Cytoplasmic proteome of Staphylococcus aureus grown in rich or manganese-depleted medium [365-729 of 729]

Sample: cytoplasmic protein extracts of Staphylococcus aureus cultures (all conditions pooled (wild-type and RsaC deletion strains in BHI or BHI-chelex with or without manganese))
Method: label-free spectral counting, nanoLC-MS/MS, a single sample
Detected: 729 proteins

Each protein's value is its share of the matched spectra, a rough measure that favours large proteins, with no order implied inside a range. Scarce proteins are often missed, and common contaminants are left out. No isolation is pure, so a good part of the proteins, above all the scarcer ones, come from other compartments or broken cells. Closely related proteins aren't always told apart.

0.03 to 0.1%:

| gene | protein |
| --- | --- |
| A0A0U1MHE2 | Glycerate kinase |
| A0A380DJ37 | PurR: transcription regulator associated with purine metabolism |
| accD | Acetyl-coenzyme A carboxylase carboxyl transferase subunit beta |
| ACR79_01745 | Isocitrate dehydrogenase |
| ACR79_02030 | Thioredoxin |
| ACR79_03030 | Uncharacterized protein |
| ACR79_03500 | Pseudouridine synthase |
| ACR79_03995 | UPF0637 protein ACR79_03995 |
| ACR79_05850 | Uncharacterized protein |
| ACR79_06265 | Glutaryl-CoA dehydrogenase |
| ACR79_07605 | Multidrug transporter |
| ACR79_08260 | DUF4889 domain-containing protein |
| ACR79_08810 | Oxidoreductase |
| ACR79_10920 | EVE domain protein |
| ACR79_14045 | Transcriptional regulator |
| ALDH | Aldehyde dehydrogenase |
| alsS | Acetolactate synthase |
| amaP | Alkaline shock response membrane anchor protein AmaP |
| AS572_04550 | DUF697 domain-containing protein |
| asd | Aspartate-semialdehyde dehydrogenase |
| BN1321_430024 | Isochorismatase family protein |
| CNH36_04850 | Phosphatase |
| CNH36_09280 | Maebl |
| CNH36_10600 | Aminopeptidase |
| CNH36_10775 | Staphopain A |
| cntA | Oligopeptide transporter putative substrate binding domain protein |
| coaBC | Coenzyme A biosynthesis bifunctional protein CoaBC |
| coaE | Dephospho-CoA kinase |
| crr | PTS system glucose-specific EIIA component |
| cshB | DEAD-box ATP-dependent RNA helicase CshB |
| CV021_11000 | Threonine synthase |
| CV021_16085 | Sucrose-6-phosphate hydrolase |
| D7S40_03605 | M20/M25/M40 family metallo-hydrolase |
| D7S40_04850 | Glyoxalase/bleomycin resistance/extradiol dioxygenase family protein |
| dagK | Diacylglycerol kinase |
| dehH1 | 3-oxoadipate enol-lactonase |
| dltD | Protein DltD |
| dnaA | Chromosomal replication initiator protein DnaA |
| dnaC_1 | Replicative DNA helicase |
| dnaX | DNA-directed DNA polymerase |
| dps | DNA starvation/stationary phase protection protein |
| DQU50_06645 | Uncharacterized protein |
| DQU50_12215 | Acetyltransferase |
| drp35 | Lactonase drp35 |
| EIG94_05980 | Translation initiation factor IF-2 |
| EIH03_14370 | Insulinase family protein |
| esxA | ESAT-6-like protein |
| fabI_1 | Enoyl-[acyl-carrier-protein] reductase |
| femA | Aminoacyltransferase FemA |
| femB | Aminoacyltransferase FemB |
| folP | Dihydropteroate synthase |
| FP483_15000 | Helix-turn-helix transcriptional regulator |
| ftnA | Ferritin |
| ftsY | Signal recognition particle receptor FtsY |
| fumC | Fumarate hydratase class II |
| G0Y31_09670 | HAD family hydrolase |
| G6Y33_11525 | TelA-like protein |
| gatC | Aspartyl/glutamyl-tRNA(Asn/Gln) amidotransferase subunit C |
| GAY51_04570 | ABC transporter ATP-binding protein |
| GAY51_04710 | Exported protein |
| GAY51_08615 | Pseudouridine synthase |
| GAY51_10015 | Thioredoxin family protein |
| GAY54_02910 | Probable cytosol aminopeptidase |
| gid | Methylenetetrahydrofolate--tRNA-(uracil-5-)-methyltransferase TrmFO |
| glmU | Bifunctional protein GlmU |
| gmk_1 | Guanylate kinase |
| GO942_10170 | Type I restriction enzyme endonuclease subunit |
| gpsA_1 | Glycerol-3-phosphate dehydrogenase |
| GZ130_04555 | Response regulator transcription factor |
| hemC | Porphobilinogen deaminase |
| infA | Translation initiation factor IF-1 |
| isaA | Probable transglycosylase IsaA |
| LB359_03380 | Aldehyde reductase |
| LB359_05375 | Thioredoxin family protein |
| LB359_07940 | Siderophore ABC transporter substrate-binding protein |
| lepA | Elongation factor 4 |
| M1K003_0254 | Glyoxalase/bleomycin resistance protein/dioxygenase |
| M1K003_0852 | formate dehydrogenase |
| map_1 | Methionine aminopeptidase |
| mntA | ABC superfamily ATP binding cassette transporter, ABC protein |
| mqo1 | Probable malate:quinone oxidoreductase |
| mtlD | Mannitol-1-phosphate 5-dehydrogenase |
| murD | UDP-N-acetylmuramoylalanine--D-glutamate ligase |
| murE | UDP-N-acetylmuramoyl-L-alanyl-D-glutamate--L-lysine ligase |
| nagA | N-acetylglucosamine-6-phosphate deacetylase |
| NCTC7972_00277 | Cell shape-determining protein MreC |
| NCTC7972_00667 | Peptidase, M16 family |
| NCTC8317_01609 | Proline dipeptidase |
| norQ | AAA domain-containing protein |
| nrnA | Oligoribonuclease |
| O05337 | Putative pyruvate, phosphate dikinase regulatory protein |
| obgE | GTPase Obg |
| parE | DNA topoisomerase 4 subunit B |
| pdeB | 2'3' and 3'5' cyclic nucleotide monophosphates phosphodiesterase involved in biofilm formation |
| pdxK | pyridoxal kinase |
| pheT | Phenylalanine--tRNA ligase beta subunit |
| plsC | 1-acyl-sn-glycerol-3-phosphate acyltransferase |
| ppnK | NAD kinase |
| purN | Phosphoribosylglycinamide formyltransferase |
| pyrE | Orotate phosphoribosyltransferase |
| qoxB | Quinol oxidase subunit 1 |
| qoxC | Quinol oxidase subunit 3 |
| QU38_05810 | Uncharacterized protein |
| QU38_08345 | Free methionine-(R)-sulfoxide reductase |
| QU38_08565 | DNA mismatch repair protein MutT |
| queA | S-adenosylmethionine:tRNA ribosyltransferase-isomerase |
| recN | DNA repair protein RecN |
| relA | GTP pyrophosphokinase |
| rex | Redox-sensing transcriptional repressor Rex |
| ribH | 6,7-dimethyl-8-ribityllumazine synthase |
| rlmB | Putative TrmH family tRNA/rRNA methyltransferase |
| rplI | Large ribosomal subunit protein bL9 |
| rplQ_1 | 50S ribosomal protein L17 |
| rsbV | Anti-sigma factor antagonist |
| SAMEA4552975_00806 | Membrane protein |
| sasA | Serine-rich adhesin for platelets |
| sdhA | succinate dehydrogenase |
| sdhB_1 | succinate dehydrogenase |
| sigA | RNA polymerase sigma factor SigA |
| sle1 | N-acetylmuramoyl-L-alanine amidase sle1 |
| spsB | Signal peptidase IB |
| sufC | ABC superfamily ATP binding cassette transporter, ABC protein |
| TMSFP482_14410 | 2-oxoisovalerate dehydrogenase subunit alpha |
| TMSFP482_14690 | Thiamine-binding protein domain-containing protein |
| trap | Signal transduction protein TRAP |
| trxA | Thioredoxin |
| ubiF | Demethylmenaquinone methyltransferase |
| udk | Uridine kinase |
| uvrA | UvrABC system protein A |
| walR | Transcriptional regulatory protein WalR |
| yerC | His repressor |
| yhaO | DNA repair exonuclease |
| yhbO | DJ-1/PfpI/YhbO family deglycase/protease |
| yhdN | Aldo/keto reductase |
| ylbE | Oxidoreductase ylbE |
| yloU | Alkaline shock protein |
| yrbF | Component of the preprotein translocase |

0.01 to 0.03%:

| gene | name |
| --- | --- |
| A0A0U1MNF6 | Uncharacterized protein |
| A0A380E0N9 | Phosphoribosylformylglycinamidine synthase, PurS subunit |
| A0AAN2D5C9 | Bacillithiol system oxidoreductase, YphP/YqiW family |
| A0AAW4Y9W4 | Nucleoid occlusion protein |
| accA | Acetyl-coenzyme A carboxylase carboxyl transferase subunit alpha |
| ACR79_03010 | Thiamine-binding protein |
| ACR79_06145 | CDP-glycerol--glycerophosphate glycerophosphotransferase |
| ACR79_07885 | DNA-binding transcriptional regulator |
| ACR79_08180 | CDP-glycerol glycerophosphotransferase |
| ACR79_12670 | Exported protein |
| ACR79_13460 | Cytosolic protein |
| acsA | Putative long chain fatty acid-CoA ligase VraA |
| agrA | Accessory gene regulator protein A |
| ald2 | Alanine dehydrogenase |
| aldA | Putative aldehyde dehydrogenase AldA |
| alr1 | Alanine racemase |
| arcC1 | Carbamate kinase |
| aroA_1 | 3-phosphoshikimate 1-carboxyvinyltransferase |
| arsC_1 | Arsenate reductase |
| AS572_00285 | Transketolase |
| AS572_03620 | Organic hydroperoxide resistance protein |
| AS572_07905 | 6-phosphogluconolactonase |
| AS572_09065 | Molecular chaperone GroEL |
| AS572_09850 | Staphylococcal protein |
| azoR | FMN dependent NADH:quinone oxidoreductase |
| bmfBB | Dihydrolipoamide acetyltransferase component of pyruvate dehydrogenase complex |
| BN1321_120026 | Tetrapyrrole (Corrin/Porphyrin) Methylases family protein |
| BN1321_360014 | IucA / IucC family protein |
| BN1321_410051 | Carboxymuconolactone decarboxylase family protein |
| BN1321_450014 | Phage tail tape measure protein |
| BN1321_80049 | PTS lactose transporter subunit IIB |
| cap8G | Cap8G |
| chdC | Coproheme decarboxylase |
| cmk_1 | Cytidylate kinase |
| CNH36_09910 | DNA repair protein Rad50 |
| copZ | Copper chaperone CopZ |
| csbD | CsbD family protein |
| CV021_02155 | 3-hydroxy-3-methylglutaryl coenzyme A reductase |
| CV021_06790 | Uncharacterized protein |
| CV021_16115 | ABC transporter ATP-binding protein |
| cvfB | Conserved virulence factor B |
| D7S40_00145 | D-glycerate dehydrogenase |
| D7S40_03050 | Uncharacterized protein |
| D7S40_03125 | asparaginase |
| D7S40_03815 | Superoxide dismutase |
| D7S40_07790 | Phosphoglucomutase |
| D7S40_09530 | Glycosyltransferase |
| D7S40_11455 | M42 family peptidase |
| D7S40_13495 | Mannitol-specific phosphotransferase enzyme IIA component |
| dapE | Probable succinyl-diaminopimelate desuccinylase |
| dapH | 2,3,4,5-tetrahydropyridine-2,6-dicarboxylate N-acetyltransferase |
| ddl | D-alanine--D-alanine ligase |
| dnaG | DNA primase |
| dnaH | Replication initiation control protein YabA |
| DQU50_02745 | NERD domain-containing protein |
| DQU50_05650 | site-specific DNA-methyltransferase (adenine-specific) |
| dtd | D-aminoacyl-tRNA deacylase |
| E1948_06720 | 4-hydroxybenzoyl-CoA thioesterase family active site protein |
| E1948_07855 | Rhodanese-like domain-containing protein |
| EIG94_03150 | Uncharacterized protein |
| EIG94_12525 | Recombinase family protein |
| EIG94_14290 | ATP synthase F(0) sector subunit c |
| EP54_13365 | Calcium-binding protein |
| esaA | Type VII secretion system accessory factor EsaA |
| fadA | Probable acetyl-CoA acyltransferase |
| fadB | enoyl-CoA hydratase |
| fhs_2 | formate--tetrahydrofolate ligase |
| fhs_3 | formate--tetrahydrofolate ligase |
| fmt_2 | Methionyl-tRNA formyltransferase |
| fni | Isopentenyl-diphosphate delta-isomerase |
| folA | Dihydrofolate reductase |
| ftnA_2 | Ferritin-like protein 2 |
| ftsK | DNA translocase FtsK |
| fur | Ferric uptake regulation protein |
| G0Y27_07475 | Allophanate hydrolase subunit 1 |
| G0Y31_04825 | ATP-binding cassette domain-containing protein |
| G0Y31_05435 | CDP-glycerol glycerophosphotransferase family protein |
| G0Z31_04700 | Amino acid ABC transporter ATP-binding protein |
| gabR_2 | GntR family transcriptional regulator |
| gad | Autolysin |
| GAY51_04510 | Alpha/beta hydrolase |
| GAY51_10385 | thioredoxin-dependent peroxiredoxin |
| GAY51_12410 | DUF2750 domain-containing protein |
| GAY51_12630 | TatD family hydrolase |
| gbsA | Betaine-aldehyde dehydrogenase |
| gcvPA_2 | Glycine dehydrogenase |
| GF572_10425 | Protein from nitrogen regulatory protein P-II (GLNB) family |
| GJH15_04340 | Helix-turn-helix domain-containing protein |
| gntK | Gluconokinase |
| GO651_10480 | Peptidase M20 domain-containing protein 2 |
| GO793_00695 | Cytosolic protein |
| GO793_04530 | SIS domain-containing protein |
| GO941_11320 | Iron-sulfur cluster carrier protein |
| GO941_12670 | CHAP domain-containing protein |
| GQX37_11575 | M42 family metallopeptidase |
| graF | Glycopeptide resistance-associated protein GraF |
| guaC | GMP reductase |
| hemB | Delta-aminolevulinic acid dehydratase |
| hemE | Uroporphyrinogen decarboxylase |
| hprK | HPr kinase/phosphorylase |
| hslO | 33 kDa chaperonin |
| hutH | Histidine ammonia-lyase |
| iscR | Iron-sulfur cluster regulator IscR |
| ksgA | Ribosomal RNA small subunit methyltransferase A |
| LB359_04325 | Phage infection-like protein |
| LB359_08360 | Serine protease HtrA-like |
| lctP_2 | L-lactate permease |
| ldhD | D-lactate dehydrogenase |
| ligA | DNA ligase |
| lipA | Lipoyl synthase |
| lipM | Octanoyltransferase LipM |
| lpd3 | Dihydrolipoyl dehydrogenase |
| lpl2_3 | Lipoprotein |
| lukF | Leukocidin-F subunit |
| lukS | Leukocidin-S subunit |
| luxS | S-ribosylhomocysteine lyase |
| lysA | Diaminopimelate decarboxylase |
| lytR_2 | Cell envelope transcriptional attenuator |
| manP | PTS system mannose-specific transporter subunit IIBCA |
| mccB | Bifunctional cystathionine gamma-lyase/homocysteine desulfhydrase |
| mcsB | Protein-arginine kinase |
| merA_1 | FAD-containing oxidoreductase |
| metQ_1 | Lipoprotein |
| mfd | Transcription-repair-coupling factor |
| mnmE | tRNA modification GTPase MnmE |
| mntR | Manganese transport regulator |
| moaB | Molybdenum cofactor biosynthesis protein B |
| mraW | Ribosomal RNA small subunit methyltransferase H |
| mro | Aldose 1-epimerase |
| mshB | Deacetylase |
| msrA_1 | Peptide methionine sulfoxide reductase MsrA |
| murF_2 | UDP-N-acetylmuramoyl-tripeptide--D-alanyl-D-alanine ligase |
| murG | UDP-N-acetylglucosamine--N-acetylmuramyl-(pentapeptide) pyrophosphoryl-undecaprenol N-acetylglucosamine transferase |
| murZ | UDP-N-acetylglucosamine 1-carboxyvinyltransferase |
| mutS | DNA mismatch repair protein MutS |
| narG | nitrate reductase (quinone) |
| narH | Nitrate reductase |
| NCTC7878_01973 | DNA-binding protein |
| NCTC7972_00421 | Glyoxalase/bleomycin resistance protein/dioxygenase superfamily protein |
| NCTC7972_02389 | Phosphoglycolate phosphatase |
| NCTC7972_02510 | Oxidoreductase, aldo/keto reductase family |
| NCTC8317_01476 | Staphylococcal protein |
| NCTC8317_01622 | Osmotically inducible protein C |
| nfuA | NifU family protein |
| nnrD | ADP-dependent (S)-NAD(P)H-hydrate dehydratase |
| oatA_2 | O-acetyltransferase oatA |
| opuD | Choline transporter |
| oxaI | Membrane protein insertase YidC |
| panB_2 | 3-methyl-2-oxobutanoate hydroxymethyltransferase |
| parC | DNA topoisomerase 4 subunit A |
| pbp1 | Penicillin binding protein 1 |
| pbp3 | Penicillin binding protein PBP3 |
| pcrA_2 | ATP-dependent DNA helicase |
| pdxT | Pyridoxal 5'-phosphate synthase subunit PdxT |
| pepF1_1 | Oligopeptidase F |
| pepT_2 | Peptidase T |
| perR | Peroxide-responsive repressor PerR |
| pflB_1 | Formate acetyltransferase |
| pfs | 5'-methylthioadenosine/S-adenosylhomocysteine nucleosidase |
| pheS | Phenylalanine--tRNA ligase alpha subunit |
| polC | DNA polymerase III PolC-type |
| polX | DNA polymerase beta |
| proC | Pyrroline-5-carboxylate reductase |
| prsA_2 | peptidylprolyl isomerase |
| pth | Peptidyl-tRNA hydrolase |
| ptsG_3 | PTS glucose EIICBA component |
| purL_2 | Phosphoribosylformylglycinamidine synthase subunit PurL |
| Q9L4P0 | Transketolase |
| QU38_05310 | FAD-binding domain-containing protein |
| QU38_07840 | Immunoglobulin-binding protein Sbi |
| QU38_08820 | cysteine desulfurase |
| QU38_09400 | Alpha-amylase |
| QU38_09790 | HAD family hydrolase |
| QU38_10270 | Dihydroxyacetone kinase |
| QU38_11155 | Lipoprotein |
| QU38_13205 | Aminopeptidase |
| QU38_13645 | RNA methyltransferase |
| QU38_13840 | Peptidoglycan-binding protein LysM |
| QU38_15625 | 2-oxoglutarate translocator |
| radA | DNA repair protein RadA |
| rbsK | Ribokinase |
| rdgB_1 | dITP/XTP pyrophosphatase |
| ribC | Riboflavin biosynthesis protein |
| rnr | Ribonuclease R |
| rocF | Arginase |
| rot | HTH-type transcriptional regulator rot |
| rpe | Ribulose-phosphate 3-epimerase |
| rqcH | Rqc2 homolog RqcH |
| rsbU | RsbU |
| rseP | Zinc metalloprotease |
| rsmC | Class I SAM-dependent methyltransferase |
| ruvA | Holliday junction branch migration complex subunit RuvA |
| saeS | Histidine protein kinase SaeS |
| SAMEA4552975_02142 | Acyl-CoA dehydrogenase |
| SAMEA4552975_02235 | Zinc-type alcohol dehydrogenase-like protein |
| sbnB | Ornithine cyclodeaminase / Siderophore staphylobactin biosynthesis protein SbnB |
| scn_3 | Staphylococcal complement inhibitor |
| scrB | Sucrose-6-phosphate hydrolase |
| spxA_1 | Global transcriptional regulator Spx |
| srmB | DNA/RNA helicase of DEAD/DEAH box family |
| thyA_1 | Thymidylate synthase |
| TMSFP482_01920 | nitric oxide dioxygenase |
| TMSFP482_03460 | L-cystine uptake protein TcyP |
| TMSFP482_19950 | UDP-N-acetylglucosamine 2-epimerase (non-hydrolyzing) |
| TMSFP482_20890 | Alpha-acetolactate decarboxylase |
| TMSFP482_22210 | Esterase |
| topA | DNA topoisomerase 1 |
| topB | DNA topoisomerase 3 |
| trmF | tRNA uridine 5-carboxymethylaminomethyl modification enzyme MnmG |
| truB | tRNA pseudouridine synthase B |
| uscU | Iron-sulfur cluster assembly scaffold protein IscU |
| vraR | Response regulator protein VraR |
| vraS | Sensor protein VraS |
| ybeZ | PhoH-like protein |
| ybhF_2 | ABC transporter ATP-binding protein |
| ydaG | General stress protein |
| yehR | DUF1307 domain-containing protein |
| yhcT | RNA pseudouridylate synthase |
| ykaA | DUF47 domain-containing protein |
| ykvS | DUF2187 domain-containing protein |
| ylbN | DNA-binding protein |
| ylbP | Uncharacterized N-acetyltransferase ACR79_03605 |
| ypjD | Nucleoside triphosphate pyrophosphohydrolase |
| yqeI | RNA-binding protein |
| yugI_2 | RNA binding protein, contains ribosomal protein S1 domain |
| yutD | Cytosolic protein |
| yvdD | Cytokinin riboside 5'-monophosphate phosphoribohydrolase |
| yvgN | Aldo/keto reductase |